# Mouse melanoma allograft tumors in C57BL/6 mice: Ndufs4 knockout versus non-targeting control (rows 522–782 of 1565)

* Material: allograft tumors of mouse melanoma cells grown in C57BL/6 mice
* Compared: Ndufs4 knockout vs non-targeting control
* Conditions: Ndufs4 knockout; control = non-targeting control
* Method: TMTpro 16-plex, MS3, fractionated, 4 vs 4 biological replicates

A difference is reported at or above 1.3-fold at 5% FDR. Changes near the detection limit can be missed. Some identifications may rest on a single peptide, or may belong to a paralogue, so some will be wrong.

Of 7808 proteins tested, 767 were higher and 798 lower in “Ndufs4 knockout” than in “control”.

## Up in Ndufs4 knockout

| Symbol | Fold |
| --- | --- |
| Otud6b | 1.5× |
| Nfat5 | 1.5× |
| Dmd | 1.5× |
| Asns | 1.5× |
| Palld | 1.5× |
| Sgcb | 1.5× |
| Mtfr1l | 1.5× |
| Klhl7 | 1.5× |
| Ago3 | 1.5× |
| Znf672 | 1.5× |
| Pccb | 1.5× |
| Cul2 | 1.5× |
| Abhd14b | 1.5× |
| Idh3g | 1.5× |
| Nop2 | 1.5× |
| Llph | 1.5× |
| Orc1 | 1.5× |
| Guk1 | 1.5× |
| Tmem106b | 1.5× |
| Zmat3 | 1.5× |
| Gsto1 | 1.5× |
| Lrch4 | 1.5× |
| Gipc1 | 1.5× |
| Idh3a | 1.5× |
| Cnot8 | 1.5× |
| Mars2 | 1.5× |
| CT112 | 1.5× |
| Supt7l | 1.5× |
| Setd6 | 1.5× |
| Tma16 | 1.5× |
| Mapk8ip3 | 1.5× |
| Slc5a3 | 1.5× |
| Uqcc1 | 1.5× |
| Znf22 | 1.5× |
| Sorbs2 | 1.5× |
| Shmt1 | 1.5× |
| Ndrg3 | 1.5× |
| Nt5c | 1.5× |
| Enpp4 | 1.5× |
| Mdh1 | 1.5× |
| Cenpu | 1.5× |
| Dbn1 | 1.5× |
| Pabpn1 | 1.5× |
| Polk | 1.5× |
| Gyg1 | 1.5× |
| Pus10 | 1.5× |
| Lig3 | 1.5× |
| Pfas | 1.5× |
| E4f1 | 1.5× |
| Snx18 | 1.5× |
| Banf1 | 1.5× |
| Ctu1 | 1.5× |
| Amfr | 1.5× |
| Lgalsl | 1.5× |
| Ash2l | 1.5× |
| Bcat1 | 1.5× |
| Alcam | 1.5× |
| Chd3 | 1.5× |
| Sgol1 | 1.5× |
| Nudt3 | 1.5× |
| Sntb2 | 1.5× |
| Ghitm | 1.5× |
| Dus4l | 1.5× |
| Slc6a6 | 1.5× |
| Gfm2 | 1.5× |
| Dlat | 1.5× |
| Mier1 | 1.5× |
| Vdac2 | 1.5× |
| Sgce | 1.5× |
| Fbxl6 | 1.5× |
| Zfand1 | 1.5× |
| Prdx2 | 1.5× |
| Otud4 | 1.5× |
| Mecom | 1.5× |
| Cox6b1 | 1.5× |
| Zadh2 | 1.5× |
| Psph | 1.5× |
| Nars | 1.5× |
| Rbl2 | 1.5× |
| Bbs9 | 1.5× |
| Fdxr | 1.5× |
| Cpne2 | 1.5× |
| Eif2a | 1.5× |
| Pygb | 1.5× |
| Rnf169 | 1.5× |
| Sptbn2 | 1.5× |
| Tmem126b | 1.5× |
| Mrps17 | 1.5× |
| Bbs7 | 1.5× |
| Osbpl3 | 1.5× |
| Zc3hc1 | 1.5× |
| Wdr48 | 1.5× |
| Fam60a | 1.5× |
| Glrx | 1.5× |
| Cdkn1a | 1.5× |
| Acadsb | 1.5× |
| Pot1 | 1.5× |
| Rnmtl1 | 1.5× |
| Tceb1 | 1.5× |
| Enpp1 | 1.5× |
| Eri1 | 1.5× |
| Ezh1 | 1.5× |
| Ptpn2 | 1.5× |
| Etfb | 1.5× |
| Ndufa4 | 1.5× |
| Dcp2 | 1.5× |
| Xrcc1 | 1.5× |
| Pawr | 1.5× |
| Slc25a36 | 1.5× |
| Trak1 | 1.5× |
| Tdrkh | 1.5× |
| Coil | 1.5× |
| Lsm2 | 1.5× |
| Iscu | 1.5× |
| Podxl | 1.5× |
| Nit1 | 1.5× |
| Dock6 | 1.5× |
| Lars | 1.5× |
| Dhx38 | 1.5× |
| Dnajb1 | 1.5× |
| Dtna | 1.5× |
| Plekha7 | 1.5× |
| Eral1 | 1.4× |
| Cdyl | 1.4× |
| Ethe1 | 1.4× |
| Fuk | 1.4× |
| Nol10 | 1.4× |
| Sms | 1.4× |
| Glod4 | 1.4× |
| Fscn1 | 1.4× |
| Wdr77 | 1.4× |

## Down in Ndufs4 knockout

| Symbol | Fold |
| --- | --- |
| Mocs3 | 1.6× |
| Lrrc8b | 1.6× |
| Cdkn3 | 1.6× |
| Gm20498 | 1.6× |
| Aebp1 | 1.6× |
| Ndrg1 | 1.6× |
| Smc2 | 1.6× |
| Prkar2b | 1.6× |
| Tns1 | 1.6× |
| Loxl2 | 1.6× |
| Cyp2d22 | 1.6× |
| Slc4a2 | 1.6× |
| Rab32 | 1.6× |
| Ndufs6 | 1.6× |
| Ahnak2 | 1.6× |
| Bpifa2 | 1.6× |
| Chst14 | 1.6× |
| Mpzl1 | 1.6× |
| Atad2b | 1.6× |
| Gnptab | 1.6× |
| Mpp2 | 1.6× |
| P2rx4 | 1.6× |
| Zfyve1 | 1.6× |
| Add1 | 1.6× |
| Sqstm1 | 1.6× |
| Suco | 1.6× |
| Angptl2 | 1.6× |
| Ubn1 | 1.6× |
| Mvk | 1.6× |
| Evi5 | 1.6× |
| Ncam1 | 1.6× |
| Prkcq | 1.6× |
| Gsdmc | 1.6× |
| Panx1 | 1.6× |
| Igbp1 | 1.6× |
| Lrrc8a | 1.6× |
| Htt | 1.6× |
| Stx2 | 1.6× |
| Npc2 | 1.6× |
| Bub1 | 1.6× |
| Optn | 1.6× |
| Ltbp3 | 1.6× |
| Smyd2 | 1.6× |
| Os9 | 1.6× |
| Pi4k2b | 1.6× |
| Adi1 | 1.6× |
| Fmn1 | 1.6× |
| P4ha1 | 1.6× |
| Nudt16l1 | 1.6× |
| Tubb6 | 1.6× |
| Lmtk2 | 1.6× |
| Pgrmc1 | 1.6× |
| Naalad2 | 1.6× |
| Lmtk3 | 1.6× |
| Lbp | 1.6× |
| Pnpla8 | 1.6× |
| Hectd1 | 1.6× |
| C1galt1c1 | 1.6× |
| Tapt1 | 1.6× |
| Zbtb20 | 1.6× |
| Fabp7 | 1.6× |
| Ppic | 1.6× |
| Maged1 | 1.6× |
| Fubp1 | 1.6× |
| Snx13 | 1.6× |
| D17H6S56E-5 | 1.6× |
| Rabl2 | 1.5× |
| Slc2a5 | 1.5× |
| Aspg | 1.5× |
| R3hdm1 | 1.5× |
| Ahnak | 1.5× |
| Slc25a34 | 1.5× |
| Ocrl | 1.5× |
| Pdgfrb | 1.5× |
| Cd44 | 1.5× |
| Atp6v0a1 | 1.5× |
| Kif4 | 1.5× |
| Igsf8 | 1.5× |
| Sqle | 1.5× |
| Atp9a | 1.5× |
| Galk2 | 1.5× |
| Slc35a3 | 1.5× |
| Cd47 | 1.5× |
| Msn | 1.5× |
| Egln1 | 1.5× |
| Hyal1 | 1.5× |
| Nlrx1 | 1.5× |
| Osbpl6 | 1.5× |
| Dnajc14 | 1.5× |
| Tubb3 | 1.5× |
| Fcgr2 | 1.5× |
| Obsl1 | 1.5× |
| Abcd4 | 1.5× |
| Trdmt1 | 1.5× |
| Ptpn21 | 1.5× |
| Bmpr1a | 1.5× |
| C1galt1 | 1.5× |
| Trmt10a | 1.5× |
| Pls1 | 1.5× |
| Capn5 | 1.5× |
| Traf3ip2 | 1.5× |
| Pin4 | 1.5× |
| Entpd5 | 1.5× |
| Slc15a4 | 1.5× |
| Dip2c | 1.5× |
| Fam53b | 1.5× |
| Rassf3 | 1.5× |
| Scarb1 | 1.5× |
| Nudt9 | 1.5× |
| Kbtbd11 | 1.5× |
| Ttyh3 | 1.5× |
| Abcc1 | 1.5× |
| Cdc123 | 1.5× |
| Bri3bp | 1.5× |
| Rufy3 | 1.5× |
| Dnajc22 | 1.5× |
| Ca14 | 1.5× |
| Vill | 1.5× |
| Sumf2 | 1.5× |
| Smyd3 | 1.5× |
| Xylt1 | 1.5× |
| Habp2 | 1.5× |
| Minpp1 | 1.5× |
| Txndc9 | 1.5× |
| B4galt4 | 1.5× |
| Raet1a | 1.5× |
| Nudt16 | 1.5× |
| Sp3 | 1.5× |
| Fam69a | 1.5× |
| Lrpap1 | 1.5× |